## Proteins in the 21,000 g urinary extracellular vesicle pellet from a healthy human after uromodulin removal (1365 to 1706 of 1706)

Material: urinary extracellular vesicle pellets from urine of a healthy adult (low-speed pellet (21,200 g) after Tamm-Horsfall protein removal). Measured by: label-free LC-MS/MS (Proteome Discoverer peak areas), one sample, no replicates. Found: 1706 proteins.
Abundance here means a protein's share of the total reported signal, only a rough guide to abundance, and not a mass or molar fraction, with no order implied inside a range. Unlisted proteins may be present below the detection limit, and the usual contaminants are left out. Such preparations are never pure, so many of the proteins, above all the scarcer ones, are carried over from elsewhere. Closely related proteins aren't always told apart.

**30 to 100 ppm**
ABI1 (Abl interactor 1) [B6VEX4]; ABRACL (Costars family protein ABRACL) [Q9P1F3]; ACAA1 (3-ketoacyl-CoA thiolase, peroxisomal) [H7C131]; ACADM (Medium-chain-specific acyl-CoA dehydrogenase, mitochondrial) [B7Z9I1]; ACOT1 (Acyl-coenzyme A thioesterase 1) [Q86TX2]; ADAM9 (Disintegrin and metalloproteinase domain-containing protein 9) [Q13443]; AGRN (Agrin) [O00468]; AHNAK (Neuroblast differentiation-associated protein AHNAK) [Q09666]; ALDH4A1 (Delta-1-pyrroline-5-carboxylate dehydrogenase, mitochondrial) [P30038]; ALDH8A1 (2-aminomuconic semialdehyde dehydrogenase) [Q9H2A2]; AMN (Protein amnionless) [Q9BXJ7]; ANKFY1 (Rabankyrin-5) [Q9P2R3]; AP3B1 (AP-3 complex subunit beta-1) [O00203]; APOH (Beta-2-glycoprotein 1) [P02749]; ARHGAP6 (Rho GTPase-activating protein 6) [H7BYE6]; ARL1 (ADP-ribosylation factor-like protein 1) [B4DZG7]; ARL6 (ADP-ribosylation factor-like protein 6) [Q9H0F7]; ASPA (Aspartoacylase) [P45381]; ATG4B (Cysteine protease) [C9JIK8]; ATXN10 (Ataxin-10) [A0A1W2PQD2]; AZU1 (Azurocidin) [P20160]; BAG5 (BAG family molecular chaperone regulator 5) [Q9UL15]; BCR (Breakpoint cluster region protein) [P11274]; CA12 (Carbonic anhydrase 12) [O43570]; CACYBP (Calcyclin-binding protein) [Q9HB71]; CADPS2 (Calcium-dependent secretion activator 2) [H7BYR4]; CC2D1A (Coiled-coil and C2 domain-containing protein 1A) [Q6P1N0]; CDHR5 (Cadherin-related family member 5) [A0A0G2JP44]; CFB (Complement factor B) [P00751]; CHORDC1 (Cysteine and histidine-rich domain-containing protein 1) [Q9UHD1].
CLIC3 (Chloride intracellular channel protein 3) [O95833]; CLTA (Clathrin light chain A) [P09496]; CNBP (CCHC-type zinc finger nucleic acid binding protein) [P62633]; COPS2 (COP9 signalosome complex subunit 2) [P61201]; COPS4 (COP9 signalosome complex subunit 4) [Q9BT78]; COPZ1 (Coatomer subunit zeta) [F8VXB1]; CRB2 (Protein crumbs homolog 2) [Q5IJ48]; CRKL (Crk-like protein) [P46109]; CSE1L (Exportin-2) [P55060]; CSNK1A1 (Casein kinase I isoform alpha) [P48729]; CSNK1G1 (Casein kinase I isoform gamma-1) [Q9HCP0]; CSNK1G2 (Casein kinase I isoform gamma-2) [P78368]; CSNK1G3 (Casein kinase I isoform gamma-3) [Q9Y6M4]; CUL5 (Cullin-5) [Q93034]; CYSTM1 (Cysteine-rich and transmembrane domain-containing protein 1) [Q9H1C7]; DIAPH1 (Protein diaphanous homolog 1) [H9KV28]; DPYSL2 (Dihydropyrimidinase-related protein 2) [Q16555]; DPYSL3 (Dihydropyrimidinase-related protein 3) [Q14195]; DYNC1LI1 (Cytoplasmic dynein 1 light intermediate chain 1) [Q9Y6G9]; EFEMP1 (EGF-containing fibulin-like extracellular matrix protein 1) [Q12805]; EHHADH (Peroxisomal bifunctional enzyme) [Q08426]; EIF4G1 (Eukaryotic translation initiation factor 4 gamma 1) [E7EX73]; ENPP7 (Ectonucleotide pyrophosphatase/phosphodiesterase family member 7) [Q6UWV6]; ETFA (Electron transfer flavoprotein subunit alpha, mitochondrial) [P13804]; EXOC1 (Exocyst complex component 1) [Q9NV70]; EXOC2 (Exocyst complex component 2) [Q96KP1]; EXOC7 (Exocyst complex component 7) [A0A0A0MSB8]; EXOC8 (Exocyst complex component 8) [Q8IYI6]; FERMT2 (Fermitin family homolog 2) [A0A0U1RRM8]; FLII (Protein flightless-1 homolog) [Q13045].
FN3K (Fructosamine-3-kinase) [Q9H479]; G3BP1 (Ras GTPase-activating protein-binding protein 1) [E5RIZ6]; GABARAPL2 (Gamma-aminobutyric acid receptor-associated protein-like 2) [H3BSM5]; GALK2 (N-acetylgalactosamine kinase) [B7ZAX5]; GPC4 (Glypican-4) [O75487]; GPR155 (Integral membrane protein GPR155) [A0A087WXK4]; GPS1 (COP9 signalosome complex subunit 1) [C9JFE4]; GPT (Alanine aminotransferase 1) [P24298]; GUK1 (Guanylate kinase) [Q16774]; H4C1 (Histone H4) [P62805]; HAAO (3-hydroxyanthranilate 3,4-dioxygenase) [P46952]; HADHA (Trifunctional enzyme subunit alpha, mitochondrial) [P40939]; HMGCS1 (Hydroxymethylglutaryl-CoA synthase, cytoplasmic) [Q01581]; HNRNPK (Heterogeneous nuclear ribonucleoprotein K) [Q5T6W2]; HSPA12A (Heat shock 70 kDa protein 12A) [O43301]; HSPA4L (Heat shock 70 kDa protein 4L) [D6RJ96]; HSPA9 (Stress-70 protein, mitochondrial) [P38646]; HSPG2 (Basement membrane-specific heparan sulfate proteoglycan core protein) [P98160]; IDE (Insulin-degrading enzyme) [A0A3B3ISG5]; IFT172 (Intraflagellar transport protein 172 homolog) [Q9UG01]; IFT52 (Intraflagellar transport protein 52 homolog) [Q9Y366]; IGFBP7 (Insulin-like growth factor-binding protein 7) [Q16270]; INPP5A (Inositol polyphosphate-5-phosphatase A) [Q14642]; IPO5 (Importin-5) [O00410]; ITCH (E3 ubiquitin-protein ligase) [A0A590UK44]; JMJD7 (Bifunctional peptidase and (3S)-lysyl hydroxylase JMJD7) [P0C870]; KARS1 (Lysine--tRNA ligase) [Q15046]; KIAA0513 (Uncharacterized protein KIAA0513) [O60268]; KIF13B (Kinesin-like protein KIF13B) [Q9NQT8]; KIF1B (Kinesin-like protein KIF1B) [A0A087WWA3].
KPNA5 (Importin subunit alpha-6) [O15131]; LCN2 (Neutrophil gelatinase-associated lipocalin) [P80188]; LRBA (Lipopolysaccharide-responsive and beige-like anchor protein) [H0YAC6]; LRRK2 (Leucine-rich repeat serine/threonine-protein kinase 2) [Q5S007]; LYPLA2 (Acyl-protein thioesterase 2) [O95372]; LZTFL1 (Leucine zipper transcription factor-like protein 1) [Q9NQ48]; MAN2A1 (Alpha-mannosidase 2) [Q16706]; MAP2K4 (Dual specificity mitogen-activated protein kinase kinase 4) [P45985]; MARS1 (Methionyl-tRNA synthetase 1) [H0YHV5]; MCTS1 (Malignant T-cell-amplified sequence 1) [Q9ULC4]; MDH2 (Malate dehydrogenase, mitochondrial) [P40926]; MELTF (Melanotransferrin) [P08582]; METAP1 (Methionine aminopeptidase 1) [P53582]; MGAT5 (Alpha-1,6-mannosylglycoprotein 6-beta-N-acetylglucosaminyltransferase A) [Q09328]; MGP (Matrix Gla protein) [P08493]; MICAL1 ([F-actin]-monooxygenase MICAL1) [Q8TDZ2]; MIPOL1 (Mirror-image polydactyly 1, isoform CRA_b) [G5EA54]; MON2 (Protein MON2 homolog) [Q7Z3U7]; NAAA (N-acylethanolamine-hydrolyzing acid amidase) [Q02083]; NAGLU (Alpha-N-acetylglucosaminidase) [P54802]; NCK2 (Cytoplasmic protein NCK2) [O43639]; NEDD4L (E3 ubiquitin-protein ligase NEDD4-like) [Q96PU5]; NPC2 (NPC intracellular cholesterol transporter 2) [G3V2V8]; NRBP1 (Nuclear receptor-binding protein) [Q9UHY1]; NUCB1 (Nucleobindin-1) [C9JKZ2]; PACS1 (Phosphofurin acidic cluster sorting protein 1) [Q6VY07]; PAK1 (Serine/threonine-protein kinase PAK 1) [H0YCG5]; PC (Pyruvate carboxylase, mitochondrial) [P11498]; PDGFRB (Platelet-derived growth factor receptor beta) [P09619]; PFKFB2 (6-phosphofructo-2-kinase/fructose-2,6-bisphosphatase 2) [O60825].
PGLYRP1 (Peptidoglycan recognition protein 1) [O75594]; PI4KA (Phosphatidylinositol 4-kinase alpha) [P42356]; PIK3R1 (Phosphatidylinositol 3-kinase regulatory subunit alpha) [P27986]; PITHD1 (PITH domain-containing protein 1) [Q9GZP4]; PLCB3 (1-phosphatidylinositol 4,5-bisphosphate phosphodiesterase beta-3) [Q01970]; PLEKHA1 (Pleckstrin homology domain-containing family A member 1) [Q9HB21]; PPP6R3 (Serine/threonine-protein phosphatase 6 regulatory subunit 3) [H7BXH2]; PPT1 (Palmitoyl-protein thioesterase 1) [A0A2C9F2P4]; PRMT5 (Protein arginine N-methyltransferase 5) [O14744]; PRSS23 (Serine protease 23) [O95084]; PSMB8 (Proteasome subunit beta type-8) [A0A140T998]; PTP4A2 (Protein tyrosine phosphatase type IVA 2) [E9PMY3]; PTPN23 (Tyrosine-protein phosphatase non-receptor type 23) [Q9H3S7]; PTPN6 (Tyrosine-protein phosphatase non-receptor type 6) [P29350]; PTPRS (Receptor-type tyrosine-protein phosphatase S) [G8JL96]; PTTG1IP (Pituitary tumor-transforming gene 1 protein-interacting protein) [A8MZH8]; PURB (Transcriptional regulator protein Pur-beta) [Q96QR8]; QARS1 (Glutaminyl-tRNA synthetase 1) [B4DDN1]; QSOX1 (Sulfhydryl oxidase 1) [O00391]; RAP2A (Ras-related protein Rap-2a) [P10114]; RAP2B (Ras-related protein Rap-2b) [P61225]; RAP2C (Ras-related protein Rap-2c) [Q9Y3L5]; RARRES2 (Retinoic acid receptor responder protein 2) [Q99969]; RARS1 (Arginine--tRNA ligase, cytoplasmic) [P54136]; RASEF (Ras and EF-hand domain-containing protein) [Q8IZ41]; RFFL (E3 ubiquitin-protein ligase rififylin) [Q8WZ73]; RGN (Regucalcin) [Q15493]; RIPOR1 (Rho family-interacting cell polarization regulator 1) [Q6ZS17]; RPL13A (Large ribosomal subunit protein uL13) [P40429]; RPL18A (60S ribosomal protein L18a) [M0R3D6].
RPL5 (60S ribosomal protein L5) [A0A2R8Y6J3]; RPL7 (60S ribosomal protein L7) [A8MUD9]; RPL9 (60S ribosomal protein L9) [D6RAN4]; RPS6 (Small ribosomal subunit protein eS6) [P62753]; RTRAF (RNA transcription, translation and transport factor protein) [Q9Y224]; RUVBL1 (RuvB-like 1) [Q9Y265]; S100A14 (Protein S100-A14) [Q9HCY8]; SAR1A (Small COPII coat GTPase SAR1A) [Q9NR31]; SDHA (Succinate dehydrogenase [ubiquinone] flavoprotein subunit, mitochondrial) [D6RFM5]; SEC13 (Protein SEC13 homolog) [P55735]; SEC22B (Vesicle-trafficking protein SEC22b) [O75396]; SEPTIN9 (Septin-9) [Q9UHD8]; SERPINB5 (Serpin B5) [P36952]; SGTA (Small glutamine-rich tetratricopeptide repeat-containing protein alpha) [K7EMD6]; SH3BP4 (SH3 domain-binding protein 4) [Q9P0V3]; SH3GLB1 (Endophilin-B1) [Q9Y371]; SH3GLB2 (Endophilin-B2) [Q9NR46]; SHANK2 (SH3 and multiple ankyrin repeat domains protein 2) [Q9UPX8]; SHTN1 (Shootin-1) [A0MZ66]; SIAE (Sialate O-acetylesterase) [Q9HAT2]; SIDT1 (SID1 transmembrane family member 1) [Q9NXL6]; SIRT2 (NAD-dependent protein deacetylase sirtuin-2) [F8WCF4]; SMAD3 (Mothers against decapentaplegic homolog) [H3BVD1]; SOD3 (Extracellular superoxide dismutase [Cu-Zn]) [P08294]; SPART (Spartin) [Q8N0X7]; SSH3 (Protein phosphatase Slingshot homolog 3) [Q8TE77]; SWAP70 (Switch-associated protein 70) [E7EMB1]; SYK (Tyrosine-protein kinase SYK) [P43405]; TAC3 (Tachykinin-3) [Q9UHF0]; TBC1D10A (TBC1 domain family member 10A) [Q9BXI6].
TBC1D15 (TBC1 domain family member 15) [C9JA93]; TBC1D24 (TBC1 domain family member 24) [H3BV07]; TES (Testin) [Q9UGI8]; THBS1 (Thrombospondin-1) [P07996]; TJP2 (Tight junction protein ZO-2) [A0A3B3ISZ5]; TMOD3 (Tropomodulin-3) [Q9NYL9]; TOGARAM1 (KIAA0423, isoform CRA_a) [G3XAE9]; TRAPPC3 (Trafficking protein particle complex subunit 3) [O43617]; TREH (Trehalase) [O43280]; TRIM25 (E3 ubiquitin/ISG15 ligase TRIM25) [Q14258]; TRIP10 (Cdc42-interacting protein 4) [W4VSQ9]; TRMT112 (Multifunctional methyltransferase subunit TRM112-like protein) [F5GYQ2]; TTC38 (Tetratricopeptide repeat protein 38) [Q5R3I4]; UMAD1 (UBAP1-MVB12-associated (UMA)-domain containing protein 1) [C9J7I0]; UNC5CL (UNC5C-like protein) [Q8IV45]; VBP1 (Prefoldin subunit 3) [P61758]; VWA5A (cDNA FLJ55206, highly similar to Loss of heterozygosity 11 chromosomal region 2 gene A protein) [B4DHS6]; WASF2 (Actin-binding protein WASF2) [Q9Y6W5]; WDR61 (WD repeat-containing protein 61) [H0YMF9]; WDR7 (WD repeat-containing protein 7) [Q9Y4E6]; YARS1 (Tyrosine--tRNA ligase, cytoplasmic) [P54577]; ZC3HAV1 (Zinc finger CCCH-type antiviral protein 1) [Q7Z2W4].

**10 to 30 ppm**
A0A3B3ITR4 (Krev interaction trapped protein 1); AASDHPPT (L-aminoadipate-semialdehyde dehydrogenase-phosphopantetheinyl transferase) [Q9NRN7]; ABCC2 (ATP-binding cassette sub-family C member 2) [Q92887]; ABHD17C (Alpha/beta hydrolase domain-containing protein 17C) [Q6PCB6]; ACO2 (Aconitate hydratase, mitochondrial) [Q99798]; ADH1C (Alcohol dehydrogenase 1C) [P00326]; ADRM1 (Proteasomal ubiquitin receptor ADRM1) [Q16186]; AIDA (Axin interactor, dorsalization-associated protein) [Q96BJ3]; AIMP2 (Aminoacyl tRNA synthase complex-interacting multifunctional protein 2) [A8MU58]; AKAP7 (A-kinase anchor protein 7 isoforms alpha and beta) [O43687]; AKT2 (Non-specific serine/threonine protein kinase) [M0R0P9]; ANKIB1 (Ankyrin repeat and IBR domain-containing protein 1) [Q9P2G1]; ARFGEF2 (Brefeldin A-inhibited guanine nucleotide-exchange protein 2) [Q9Y6D5].
ARSB (Arylsulfatase B) [A0A2U3U034]; BSPRY (B box and SPRY domain-containing protein) [Q5W0U4]; C1RL (Complement C1r subcomponent-like protein) [Q9NZP8]; CARMIL1 (F-actin-uncapping protein LRRC16A) [Q5VZK9]; CCDC92 (Coiled-coil domain-containing protein 92) [Q53HC0]; CD14 (Monocyte differentiation antigen CD14) [P08571]; CKAP5 (Cytoskeleton-associated protein 5) [Q14008]; COBLL1 (Cordon-bleu protein-like 1) [Q53SF7]; COMMD3 (COMM domain-containing protein 3) [Q9UBI1]; CORO1C (Coronin) [B4E3S0]; CRISPLD2 (Cysteine-rich secretory protein LCCL domain-containing 2) [H3BTP0]; CSK (Tyrosine-protein kinase CSK) [P41240]; CTH (Cystathionine gamma-lyase) [P32929].
DAG1 (Dystroglycan 1) [Q14118]; DCTN5 (Dynactin subunit 5) [H3BUD2]; DIP2A (Disco-interacting protein 2 homolog A) [Q14689]; DIP2B (Disco-interacting protein 2 homolog B) [Q9P265]; DLGAP4 (Disks large-associated protein 4) [F8WF49]; DNAJA4 (DnaJ homolog subfamily A member 4) [F5H170]; DNM1L (Dynamin-1-like protein) [O00429]; DPP7 (Dipeptidyl peptidase 2) [Q9UHL4]; DYNC1LI2 (Cytoplasmic dynein 1 light intermediate chain 2) [O43237]; DYRK2 (Dual specificity tyrosine-phosphorylation-regulated kinase 2) [Q92630]; ECH1 (Delta(3,5)-Delta(2,4)-dienoyl-CoA isomerase, mitochondrial) [M0R248]; EFNB1 (Ephrin-B1) [P98172]; EIF2B3 (Translation initiation factor eIF2B subunit gamma) [Q9NR50].
EIF3A (Eukaryotic translation initiation factor 3 subunit A) [Q14152]; EIF3I (Eukaryotic translation initiation factor 3 subunit I) [Q13347]; EIF3L (Eukaryotic translation initiation factor 3 subunit L) [B0QY90]; EIF4B (Eukaryotic translation initiation factor 4B) [F8W0K0]; ENPP4 (Bis(5'-adenosyl)-triphosphatase ENPP4) [Q9Y6X5]; ENTPD5 (Nucleoside diphosphate phosphatase ENTPD5) [O75356]; EPRS1 (Bifunctional glutamate/proline--tRNA ligase) [P07814]; EPS15 (Epidermal growth factor receptor substrate 15) [B1AUU8]; ETFB (Electron transfer flavoprotein subunit beta) [P38117]; EXOC3 (Exocyst complex component 3) [O60645]; F11R (Junctional adhesion molecule A) [Q9Y624]; FARSB (Phenylalanine--tRNA ligase beta subunit) [Q9NSD9]; FH (Fumarate hydratase, mitochondrial) [P07954].
FMO1 (Flavin-containing monooxygenase 1) [Q01740]; FUCA2 (Plasma alpha-L-fucosidase) [Q9BTY2]; GM2A (Ganglioside GM2 activator) [P17900]; GMDS (GDP-mannose 4,6 dehydratase) [O60547]; GOLPH3 (Golgi phosphoprotein 3) [Q9H4A6]; GPHN (Gephyrin) [Q9NQX3]; HID1 (Protein HID1) [Q8IV36]; HIP1R (Huntingtin-interacting protein 1-related protein) [O75146]; HNRNPH1 (Heterogeneous nuclear ribonucleoprotein H) [E9PCY7]; HP (Haptoglobin) [P00738]; HPR (Haptoglobin-related protein) [P00739]; HUWE1 (E3 ubiquitin-protein ligase HUWE1) [Q7Z6Z7]; IARS1 (Isoleucine-tRNA synthetase, isoform CRA_d) [J3KR24].
IFT140 (Intraflagellar transport protein 140 homolog) [Q96RY7]; IFT70A (Intraflagellar transport protein 70A) [Q86WT1]; IFT81 (Intraflagellar transport protein 81 homolog) [H0YIR4]; IMPACT (Protein IMPACT) [Q9P2X3]; INF2 (Inverted formin-2) [Q27J81]; IPO4 (Importin-4) [Q8TEX9]; IQSEC1 (IQ motif and SEC7 domain-containing protein 1) [A0A3B3IRZ4]; ITIH2 (Inter-alpha-trypsin inhibitor heavy chain H2) [Q5T985]; IVL (Involucrin) [P07476]; KIF1A (Kinesin-like protein) [H7C0K6]; KL (Klotho) [Q9UEF7]; LAMA5 (Laminin subunit alpha-5) [O15230]; LGALS4 (Galectin) [M0QZ93].
LTF (Lactotransferrin) [E7ER44]; MAN1C1 (Mannosyl-oligosaccharide 1,2-alpha-mannosidase IC) [Q9NR34]; MAP4K4 (Mitogen-activated protein kinase kinase kinase kinase 4) [C9J840]; MBP (Myelin basic protein) [J3KS94]; MVK (Mevalonate kinase) [F5H8H2]; MXRA5 (Matrix-remodeling-associated protein 5) [Q9NR99]; NPHS1 (Nephrin) [O60500]; PANK4 (4'-phosphopantetheine phosphatase) [Q9NVE7]; PDCD4 (Programmed cell death protein 4) [Q53EL6]; PDE8A (High affinity cAMP-specific and IBMX-insensitive 3',5'-cyclic phosphodiesterase 8A) [O60658]; PICK1 (PRKCA-binding protein) [Q9NRD5]; PKN2 (Serine/threonine-protein kinase N2) [Q16513]; PLCB1 (Phosphoinositide phospholipase C) [A0A0D9SF51].
PLXNB2 (Plexin-B2) [O15031]; PPIC (Peptidyl-prolyl cis-trans isomerase C) [P45877]; PPP2R5D (Serine/threonine-protein phosphatase 2A 56 kDa regulatory subunit) [E9PFR3]; PPP5C (Serine/threonine-protein phosphatase) [A8MU39]; PPP6C (Serine/threonine-protein phosphatase 6 catalytic subunit) [O00743]; PROM2 (Prominin-2) [Q8N271]; RABGGTA (Geranylgeranyl transferase type-2 subunit alpha) [Q92696]; RABGGTB (Geranylgeranyl transferase type-2 subunit beta) [Q5T4U8]; RELA (RELA protein) [Q2TAM5]; RIC8A (Synembryn-A) [H0YEN0]; ROCK1 (Rho-associated protein kinase 1) [A0A0U1RQV4]; RPS5 (40S ribosomal protein S5) [M0R0F0]; RRAGC (Ras-related GTP-binding protein C) [Q9HB90].
SCAMP1 (Secretory carrier-associated membrane protein) [A0A087WXB0]; SCP2 (Non-specific lipid-transfer protein) [H0YF61]; SERPIND1 (Heparin cofactor 2) [P05546]; SGSM3 (Small G protein signaling modulator 3) [Q96HU1]; SH2D4A (SH2 domain-containing protein 4A) [Q9H788]; SPINT2 (Kunitz-type protease inhibitor 2) [O43291]; SPP2 (Secreted phosphoprotein 24) [Q13103]; SYNCRIP (Heterogeneous nuclear ribonucleoprotein Q) [O60506]; TACC2 (Transforming acidic coiled-coil-containing protein 2) [E7EMZ9]; TAX1BP1 (Tax1-binding protein 1) [Q86VP1]; TECPR1 (Tectonin beta-propeller repeat-containing protein 1) [Q7Z6L1]; TIGAR (Fructose-2,6-bisphosphatase TIGAR) [Q9NQ88]; TPD52L2 (Tumor protein D54) [O43399].
TRIM47 (E3 ubiquitin-protein ligase TRIM47) [Q96LD4]; TYMP (Thymidine phosphorylase) [C9JGI3]; UBE2D3 (Ubiquitin-conjugating enzyme E2 D3) [P61077]; ULK3 (Serine/threonine-protein kinase ULK3) [Q6PHR2]; UNC45A (Protein unc-45 homolog A) [Q9H3U1]; USO1 (General vesicular transport factor p115) [O60763]; USP7 (Ubiquitin carboxyl-terminal hydrolase) [H3BND8]; USP9X (Ubiquitin carboxyl-terminal hydrolase 9X) [Q93008]; VASP (Vasodilator-stimulated phosphoprotein) [P50552]; VAV2 (Guanine nucleotide exchange factor VAV2) [P52735]; VPS13C (Intermembrane lipid transfer protein VPS13C) [Q709C8]; WDFY1 (WD repeat and FYVE domain-containing protein 1) [C9JJ54]; XPO1 (Exportin-1) [O14980].
ZFYVE19 (Abscission/NoCut checkpoint regulator) [H3BRF9].

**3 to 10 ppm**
FARSA (Phenylalanine--tRNA ligase alpha subunit) [K7ER16]; HOMER1 (HOMER1F) [Q86YM6]; OSBPL9 (Oxysterol-binding protein-related protein 9) [Q96SU4]; PFAS (Phosphoribosylformylglycinamidine synthase) [O15067]; PTGDS (Prostaglandin-H2 D-isomerase) [P41222]; QPCT (Glutaminyl-peptide cyclotransferase) [Q16769]; SLC35F6 (Solute carrier family 35 member F6) [Q8N357]; UPK1B (Uroplakin-1b) [E7ETN9]; ZDHHC1 (Palmitoyltransferase) [I3L202].